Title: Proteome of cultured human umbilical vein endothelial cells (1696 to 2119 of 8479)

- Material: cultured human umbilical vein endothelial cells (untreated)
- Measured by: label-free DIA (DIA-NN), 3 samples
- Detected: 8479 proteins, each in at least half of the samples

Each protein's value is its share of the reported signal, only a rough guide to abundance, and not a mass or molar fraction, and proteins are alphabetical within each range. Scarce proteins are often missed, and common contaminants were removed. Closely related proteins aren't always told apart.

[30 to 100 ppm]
gene	protein name
AAK1	AP2-associated protein kinase 1
ABCC1	Multidrug resistance-associated protein 1
ABHD14B	Putative protein-lysine deacylase ABHD14B
ABI1	Abl interactor 1
ABI3	ABI gene family member 3
ABLIM1	Actin-binding LIM protein 1
ACAA1	3-ketoacyl-CoA thiolase, peroxisomal
ACAT2	Acetyl-CoA acetyltransferase, cytosolic
ACBD3	Golgi resident protein GCP60
ACP2	Lysosomal acid phosphatase
ACSL3	Fatty acid CoA ligase Acsl3
ACSL4	Long-chain-fatty-acid--CoA ligase 4
ACTA1	Actin, alpha skeletal muscle
ADGRL4	Adhesion G protein-coupled receptor L4
ADPRS	ADP-ribosylhydrolase ARH3
ADSL	Adenylosuccinate lyase
AGL	Glycogen debranching enzyme
AGRN	Agrin
AIFM1	Apoptosis-inducing factor 1, mitochondrial
AIP	AH receptor-interacting protein
ALDH3A2	Aldehyde dehydrogenase family 3 member A2
ALG5	Dolichyl-phosphate beta-glucosyltransferase
AMPD2	AMP deaminase 2
ANKFY1	Rabankyrin-5
ANXA3	Annexin A3
AP1G1	AP-1 complex subunit gamma-1
AP3D1	AP-3 complex subunit delta-1
APEH	Acylamino-acid-releasing enzyme
ARHGAP18	Rho GTPase-activating protein 18
ARL2	ADP-ribosylation factor-like protein 2
ARL8A	ADP-ribosylation factor-like protein 8A
ASPH	Aspartyl/asparaginyl beta-hydroxylase
ATAD3A	ATPase family AAA domain-containing protein 3A
ATP5PF	ATP synthase peripheral stalk subunit F6, mitochondrial
ATP6AP1	V-type proton ATPase subunit S1
ATP6AP2	Renin receptor
ATP6V1C1	V-type proton ATPase subunit C 1
ATXN10	Ataxin-10
AVL9	Late secretory pathway protein AVL9 homolog
BCAT2	Branched-chain-amino-acid aminotransferase, mitochondrial
BDH2	Dehydrogenase/reductase SDR family member 6
BLVRB	Flavin reductase (NADPH)
BOP1	Ribosome biogenesis protein BOP1
BPGM	Bisphosphoglycerate mutase
BPNT1	3'(2'),5'-bisphosphate nucleotidase 1
BPNT2	Golgi-resident adenosine 3',5'-bisphosphate 3'-phosphatase
BRIX1	Ribosome biogenesis protein BRX1 homolog
C11orf68	UPF0696 protein C11orf68
C11orf98	Uncharacterized protein C11orf98
CAB39L/CAB39	Calcium-binding protein 39-like
CALCRL	Calcitonin gene-related peptide type 1 receptor
CAPG	Macrophage-capping protein
CASP6	Caspase-6
CAT	Catalase
CAVIN3	Caveolae-associated protein 3
CBFB	Core-binding factor subunit beta
CBS	Cystathionine beta-synthase
CCDC124	Coiled-coil domain-containing protein 124
CCDC50	Coiled-coil domain-containing protein 50
CCNK	Cyclin-K
CD47	Leukocyte surface antigen CD47
CD99	CD99 antigen
CERS2	Ceramide synthase 2
CFAP20	Cilia- and flagella-associated protein 20
CHCHD3	MICOS complex subunit MIC19
CHMP1A	Charged multivesicular body protein 1a
CHMP1B	Charged multivesicular body protein 1b
CHMP4B	Charged multivesicular body protein 4b
CHORDC1	Cysteine and histidine-rich domain-containing protein 1
CHST14	Carbohydrate sulfotransferase 14
CIAO2B	Cytosolic iron-sulfur assembly component 2B
CIAPIN1	Anamorsin
CISD2	CDGSH iron-sulfur domain-containing protein 2
CLINT1	Clathrin interactor 1
CLN5	Bis(monoacylglycero)phosphate synthase CLN5
CMAS	N-acylneuraminate cytidylyltransferase
CNBP	CCHC-type zinc finger nucleic acid binding protein
CNRIP1	CB1 cannabinoid receptor-interacting protein 1
COPS3	COP9 signalosome complex subunit 3
COPS5	COP9 signalosome complex subunit 5
COPS7A	COP9 signalosome complex subunit 7a
COPS8	COP9 signalosome complex subunit 8
CORO7	Coronin-7
COX17	Cytochrome c oxidase copper chaperone
CPOX	Oxygen-dependent coproporphyrinogen-III oxidase, mitochondrial
CPSF7	Cleavage and polyadenylation specificity factor subunit 7
CPT2	Carnitine O-palmitoyltransferase 2, mitochondrial
CRKL	Crk-like protein
CRTAP	Cartilage-associated protein
CSNK1A1	Casein kinase I isoform alpha
CSTF2	Cleavage stimulation factor subunit 2
CTBP1	C-terminal-binding protein 1
CTBP2	C-terminal-binding protein 2
CUL1	Cullin-1
CUL2	Cullin-2
CUL3	Cullin-3
CYB5A	Cytochrome b5
CYB5R1	NADH-cytochrome b5 reductase 1
CYRIA	CYFIP-related Rac1 interactor A
DAB2	Disabled homolog 2
DCP1B	mRNA-decapping enzyme 1B
DCPS	m7GpppX diphosphatase
DCTN6	Dynactin subunit 6
DDB2	DNA damage-binding protein 2
DIABLO	Diablo IAP-binding mitochondrial protein
DIAPH1	Protein diaphanous homolog 1
DLAT	Dihydrolipoyllysine-residue acetyltransferase component of pyruvate dehydrogenase complex, mitochondrial
DNAJA1	DnaJ homolog subfamily A member 1
DNAJC13	DnaJ homolog subfamily C member 13
DNAJC9	DnaJ homolog subfamily C member 9
DNPH1	5-hydroxymethyl-dUMP N-hydrolase
DOCK1	Dedicator of cytokinesis protein 1
DOCK3/DOCK4	Dedicator of cytokinesis protein 3
DR1	Protein Dr1
DRAP1	Dr1-associated corepressor
EDC4	Enhancer of mRNA-decapping protein 4
EFL1	Elongation factor-like GTPase 1
EIF2A	Eukaryotic translation initiation factor 2A
EIF3M	Eukaryotic translation initiation factor 3 subunit M
ELAC2	Zinc phosphodiesterase ELAC protein 2
ENSA	Alpha-endosulfine
EPB41L2	Band 4.1-like protein 2
EPS15L1	Epidermal growth factor receptor substrate 15-like 1
ERBIN	Erbin
ERG	Transcriptional regulator ERG
EXOC2	Exocyst complex component 2
EXOC7	Exocyst complex component 7
EXOSC6	Exosome complex component MTR3
FAF2	FAS-associated factor 2
FAHD2A	Oxaloacetate tautomerase FAHD2A, mitochondrial
FAM120A	Constitutive coactivator of PPAR-gamma-like protein 1
FAM98A	Protein FAM98A
FAM98B	Protein FAM98B
FBLL1/FBL	RNA 2'-O-methyltransferase FBLL1
FIP1L1	Pre-mRNA 3'-end-processing factor FIP1
FKBP8	Peptidyl-prolyl cis-trans isomerase FKBP8
FLI1	Friend leukemia integration 1 transcription factor
FLRT2	Leucine-rich repeat transmembrane protein FLRT2
FNDC3B	Fibronectin type III domain-containing protein 3B
FNTA	Protein farnesyltransferase/geranylgeranyltransferase type-1 subunit alpha
GALNT1	Polypeptide N-acetylgalactosaminyltransferase 1
GALNT2	Polypeptide N-acetylgalactosaminyltransferase 2
GATD1	Glutamine amidotransferase-like class 1 domain-containing protein 1
GCAT	2-amino-3-ketobutyrate coenzyme A ligase, mitochondrial
GCDH	Glutaryl-CoA dehydrogenase, mitochondrial
GFM1	Elongation factor G, mitochondrial
GFPT1	Glutamine--fructose-6-phosphate aminotransferase [isomerizing] 1
GFUS	GDP-L-fucose synthase
GGH	Gamma-glutamyl hydrolase
GIMAP1	GTPase IMAP family member 1
GM2A	Ganglioside GM2 activator
GMFB	Glia maturation factor beta
GMPPB	Mannose-1-phosphate guanylyltransferase catalytic subunit beta
GNAI3	Guanine nucleotide-binding protein G(i) subunit alpha-3
GNL3	Guanine nucleotide-binding protein-like 3
GOLGA2	Golgin subfamily A member 2
GPD2	Glycerol-3-phosphate dehydrogenase, mitochondrial
GRB10	Growth factor receptor-bound protein 10
GSPT2	Eukaryotic peptide chain release factor GTP-binding subunit ERF3B
GSTM3	Glutathione S-transferase Mu 3
GTPBP1	GTP-binding protein 1
GTPBP4	GTP-binding protein 4
GUSB	Beta-glucuronidase
H1-1	Histone H1.1
H6PD	GDH/6PGL endoplasmic bifunctional protein
HAS1	Hyaluronan synthase 1
HDGFL2	Hepatoma-derived growth factor-related protein 2
HDGFL3	Hepatoma-derived growth factor-related protein 3
HEBP1	Heme-binding protein 1
HERC4	Probable E3 ubiquitin-protein ligase HERC4
HIBCH	3-hydroxyisobutyryl-CoA hydrolase, mitochondrial
HLA-C	HLA class I histocompatibility antigen, C alpha chain
HLA-H/HLA-A	Putative HLA class I histocompatibility antigen, alpha chain H
HRAS	GTPase HRas
HSPA2	Heat shock-related 70 kDa protein 2
HTRA2	Serine protease HTRA2, mitochondrial
IARS2	Isoleucine--tRNA ligase, mitochondrial
IGFBP4	Insulin-like growth factor-binding protein 4
IL6ST	Interleukin-6 receptor subunit beta
ILKAP	Integrin-linked kinase-associated serine/threonine phosphatase 2C
INF2	Inverted formin-2
IRF2BP2	Interferon regulatory factor 2-binding protein 2
ISOC1	Isochorismatase domain-containing protein 1
ITPA	Inosine triphosphate pyrophosphatase
ITSN1	Intersectin-1
JAM3	Junctional adhesion molecule C
KDSR	3-ketodihydrosphingosine reductase
KIF1B	Kinesin-like protein KIF1B
KPNA1	Importin subunit alpha-5
KTN1	Kinectin
LAMTOR3	Ragulator complex protein LAMTOR3
LEMD2	LEM domain-containing protein 2
LGALS3	Galectin-3
LGMN	Legumain
LIMA1	LIM domain and actin-binding protein 1
LONP1	Lon protease homolog, mitochondrial
LOXL2	Lysyl oxidase homolog 2
LSM1	U6 snRNA-associated Sm-like protein LSm1
LSM12	Protein LSM12
LSM14A	Protein LSM14 homolog A
LSM2	U6 snRNA-associated Sm-like protein LSm2
LUC7L3	Luc7-like protein 3
MAPRE2	Microtubule-associated protein RP/EB family member 2
MAVS	Mitochondrial antiviral-signaling protein
MBNL1	Muscleblind-like protein 1
MCFD2	Multiple coagulation factor deficiency protein 2
METAP1	Methionine aminopeptidase 1
MFSD10	Major facilitator superfamily domain-containing protein 10
MGAT2	Alpha-1,6-mannosyl-glycoprotein 2-beta-N-acetylglucosaminyltransferase
MINPP1	Multiple inositol polyphosphate phosphatase 1
MMP2	72 kDa type IV collagenase
MRPL11	Large ribosomal subunit protein uL11m
MRPL21	Large ribosomal subunit protein bL21m
MRPL37	Large ribosomal subunit protein mL37
MRPS10	Small ribosomal subunit protein uS10m
MRPS11	Small ribosomal subunit protein uS11m
MRTO4	mRNA turnover protein 4 homolog
MT-CO1	Cytochrome c oxidase subunit 1
MTMR12	Myotubularin-related protein 12
MYLK	Myosin light chain kinase, smooth muscle
MYO6	Unconventional myosin-VI
NAA10	N-alpha-acetyltransferase 10
NAGA	Alpha-N-acetylgalactosaminidase
NAGLU	Alpha-N-acetylglucosaminidase
NCAPD2	Condensin complex subunit 1
NCLN	BOS complex subunit NCLN
NCOR2	Nuclear receptor corepressor 2
NCSTN	Nicastrin
NDRG1	Protein NDRG1
NDRG3	Protein NDRG3
NDUFA13	NADH dehydrogenase [ubiquinone] 1 alpha subcomplex subunit 13
NDUFA5	NADH dehydrogenase [ubiquinone] 1 alpha subcomplex subunit 5
NDUFAB1	Acyl carrier protein, mitochondrial
NDUFAF2	NADH dehydrogenase [ubiquinone] 1 alpha subcomplex assembly factor 2
NDUFB1	NADH dehydrogenase [ubiquinone] 1 beta subcomplex subunit 1
NDUFB2	NADH dehydrogenase [ubiquinone] 1 beta subcomplex subunit 2, mitochondrial
NDUFB3	NADH dehydrogenase [ubiquinone] 1 beta subcomplex subunit 3
NDUFC2	NADH dehydrogenase [ubiquinone] 1 subunit C2
NDUFS7	NADH dehydrogenase [ubiquinone] iron-sulfur protein 7, mitochondrial
NECTIN2	Nectin-2
NFIB	Nuclear factor 1 B-type
NFS1	Cysteine desulfurase
NOC2L	Nucleolar complex protein 2 homolog
NPTN	Neuroplastin
NR2F1/NR2F2	COUP transcription factor 1
NTMT1	N-terminal Xaa-Pro-Lys N-methyltransferase 1
NUDT2	Bis(5'-nucleosyl)-tetraphosphatase [asymmetrical]
NUMB	Protein numb homolog
NUP107	Nuclear pore complex protein Nup107
NUP155	Nuclear pore complex protein Nup155
NUP43	Nucleoporin Nup43
NUP54	Nucleoporin p54
NUP85	Nuclear pore complex protein Nup85
OGDH	2-oxoglutarate dehydrogenase complex component E1
OGT	UDP-N-acetylglucosamine--peptide N-acetylglucosaminyltransferase 110 kDa subunit
OSBP	Oxysterol-binding protein 1
OSGEP	tRNA N6-adenosine threonylcarbamoyltransferase
OVCA2	Esterase OVCA2
P4HA2	Prolyl 4-hydroxylase subunit alpha-2
PAK4	Serine/threonine-protein kinase PAK 4
PALD1	Paladin
PBDC1	Protein PBDC1
PCYT1A	Choline-phosphate cytidylyltransferase A
PDCD11	Protein RRP5 homolog
PDXDC1	Pyridoxal-dependent decarboxylase domain-containing protein 1
PEF1	Peflin
PES1	Pescadillo homolog
PEX14	Peroxisomal membrane protein PEX14
PGAM5	Serine/threonine-protein phosphatase PGAM5, mitochondrial
PHF5A	PHD finger-like domain-containing protein 5A
PIK3C3	Phosphatidylinositol 3-kinase catalytic subunit type 3
PKN1	Serine/threonine-protein kinase N1
PLD3	5'-3' exonuclease PLD3
PLP2	Proteolipid protein 2
PLS1	Plastin-1
PMVK	Phosphomevalonate kinase
POFUT1	GDP-fucose protein O-fucosyltransferase 1
POLR2A	DNA-directed RNA polymerase II subunit RPB1
POLR2D	DNA-directed RNA polymerase II subunit RPB4
POLR2E	DNA-directed RNA polymerases I, II, and III subunit RPABC1
POLR2F	DNA-directed RNA polymerases I, II, and III subunit RPABC2
PPIC	Peptidyl-prolyl cis-trans isomerase C
PPIE	Peptidyl-prolyl cis-trans isomerase E
PPIF	Peptidyl-prolyl cis-trans isomerase F, mitochondrial
PPP4C	Serine/threonine-protein phosphatase 4 catalytic subunit
PPP4R1	Serine/threonine-protein phosphatase 4 regulatory subunit 1
PPP5C	Serine/threonine-protein phosphatase 5
PREPL	Prolyl endopeptidase-like
PRKD2	Serine/threonine-protein kinase D2
PRPF3	U4/U6 small nuclear ribonucleoprotein Prp3
PRPF31	U4/U6 small nuclear ribonucleoprotein Prp31
PRPF38A	Pre-mRNA-splicing factor 38A
PSIP1	PC4 and SFRS1-interacting protein
PSMB8	Proteasome subunit beta type-8
PSMD9	26S proteasome non-ATPase regulatory subunit 9
PSMF1	Proteasome inhibitor PI31 subunit
PSMG1	Proteasome assembly chaperone 1
PTPN1	Tyrosine-protein phosphatase non-receptor type 1
PTPN11	Tyrosine-protein phosphatase non-receptor type 11
PTRHD1	Putative peptidyl-tRNA hydrolase PTRHD1
PXN	Paxillin
PYCARD	Apoptosis-associated speck-like protein containing a CARD
Q6ZSR9	Uncharacterized protein FLJ45252
RAB18	Ras-related protein Rab-18
RAB27A	Ras-related protein Rab-27A
RAB32	Ras-related protein Rab-32
RAB8A	Ras-related protein Rab-8A
RABGGTA	Geranylgeranyl transferase type-2 subunit alpha
RABIF	Guanine nucleotide exchange factor MSS4
RANBP3	Ran-binding protein 3
RANBP6	Ran-binding protein 6
RBBP7	Histone-binding protein RBBP7
RBM4	RNA-binding protein 4
RBMS1	RNA-binding motif, single-stranded-interacting protein 1
REL	Proto-oncogene c-Rel
RHOB	Rho-related GTP-binding protein RhoB
RHOT2	Mitochondrial Rho GTPase 2
RIC8A	Chaperone Ric-8A
RMDN3	Regulator of microtubule dynamics protein 3
RPA3	Replication protein A 14 kDa subunit
RPP30	Ribonuclease P protein subunit p30
RRAGC	Ras-related GTP-binding protein C
RRAS	Ras-related protein R-Ras
RRM1	Ribonucleoside-diphosphate reductase large subunit
RRP1	Ribosomal RNA processing protein 1 homolog A
RRP9	U3 small nucleolar RNA-interacting protein 2
RTCA	RNA 3'-terminal phosphate cyclase
RTN3	Reticulon-3
SACM1L	Phosphatidylinositol-3-phosphatase SAC1
SCAMP4	Secretory carrier-associated membrane protein 4
SEC24A	Protein transport protein Sec24A
SEC63	Translocation protein SEC63 homolog
SELENBP1	Methanethiol oxidase
SELENOH	Selenoprotein H
SEPHS1	Selenide, water dikinase 1
SEPTIN10	Septin-10
SEPTIN8	Septin-8
SERPINB1	Leukocyte elastase inhibitor
SERPINB8	Serpin B8
SF3B4	Splicing factor 3B subunit 4
SH3BP4	SH3 domain-binding protein 4
SKIC3	Superkiller complex protein 3
SKIC8	Superkiller complex protein 8
SLC16A3	Monocarboxylate transporter 4
SLC29A1	Equilibrative nucleoside transporter 1
SLC30A7	Zinc transporter 7
SLK	STE20-like serine/threonine-protein kinase
SMN1	Survival motor neuron protein
SNRK	SNF-related serine/threonine-protein kinase
SNRPB2	U2 small nuclear ribonucleoprotein B''
SNX1	Sorting nexin-1
SON	Protein SON
SP100	Nuclear autoantigen Sp-100
SPART	Spartin
SPPL2A	Signal peptide peptidase-like 2A
SPTLC2	Serine palmitoyltransferase 2
SRP68	Signal recognition particle subunit SRP68
SRP72	Signal recognition particle subunit SRP72
SRPRA	Signal recognition particle receptor subunit alpha
SRPRB	Signal recognition particle receptor subunit beta
SRSF5	Serine/arginine-rich splicing factor 5
STAG1	Cohesin subunit SA-1
STARD3NL	STARD3 N-terminal-like protein
STK24	Serine/threonine-protein kinase 24
STXBP3	Syntaxin-binding protein 3
SUCLA2	Succinate--CoA ligase [ADP-forming] subunit beta, mitochondrial
SUCLG2	Succinate--CoA ligase [GDP-forming] subunit beta, mitochondrial
SUMF2	Inactive C-alpha-formylglycine-generating enzyme 2
SVIL	Supervillin
SYMPK	Symplekin
SYNGR2	Synaptogyrin-2
SYNPO	Synaptopodin
TAF15	TATA-binding protein-associated factor 2N
TCEA1	Transcription elongation factor A protein 1
TCF25	Ribosome quality control complex subunit TCF25
TCIRG1	V-type proton ATPase 116 kDa subunit a 3
TECR	Very-long-chain enoyl-CoA reductase
TGOLN2	Trans-Golgi network integral membrane protein 2
THUMPD1	THUMP domain-containing protein 1
TMCO1	Calcium load-activated calcium channel
TMEM167A	Protein kish-A
TMEM263	Transmembrane protein 263
TNPO2	Transportin-2
TNPO3	Transportin-3
TOMM34	Mitochondrial import receptor subunit TOM34
TOMM70	Mitochondrial import receptor subunit TOM70
TOP2B	DNA topoisomerase 2-beta
TRIOBP	TRIO and F-actin-binding protein
TRIP11	Thyroid receptor-interacting protein 11
TRO/MAGED2	Trophinin
TTLL12	Tubulin--tyrosine ligase-like protein 12
TXLNA	Alpha-taxilin
UAP1L1	UDP-N-acetylhexosamine pyrophosphorylase-like protein 1
UBFD1	Ubiquitin domain-containing protein UBFD1
UBQLN1	Ubiquilin-1
UBR4	E3 ubiquitin-protein ligase UBR4
UBTF	Nucleolar transcription factor 1
UFL1	E3 UFM1-protein ligase 1
UHRF2	E3 ubiquitin-protein ligase UHRF2
UNC45A	Protein unc-45 homolog A
UQCRH	Cytochrome b-c1 complex subunit 6, mitochondrial
UQCRQ	Cytochrome b-c1 complex subunit 8
URM1	Ubiquitin-related modifier 1
USP10	Ubiquitin carboxyl-terminal hydrolase 10
USP9X	Ubiquitin carboxyl-terminal hydrolase 9X
USP9Y/USP9X	Ubiquitin carboxyl-terminal hydrolase 9Y
UTRN	Utrophin
VAPB	Vesicle-associated membrane protein-associated protein B/C
VKORC1L1	Vitamin K epoxide reductase complex subunit 1-like protein 1
VPS35L	VPS35 endosomal protein-sorting factor-like
VPS4A	Vacuolar protein sorting-associated protein 4A
VPS4B	Vacuolar protein sorting-associated protein 4B
VWA5A	von Willebrand factor A domain-containing protein 5A
WBP11	WW domain-binding protein 11
WDR18	WD repeat-containing protein 18
XPOT	Exportin-T
XRCC1	DNA repair protein XRCC1
XRN2	5'-3' exoribonuclease 2
XXYLT1	Xyloside xylosyltransferase 1
YES1	Tyrosine-protein kinase Yes
ZC3HAV1L	Zinc finger CCCH-type antiviral protein 1-like
ZFPL1	Zinc finger protein-like 1
ZFR	Zinc finger RNA-binding protein
ZNF326	DBIRD complex subunit ZNF326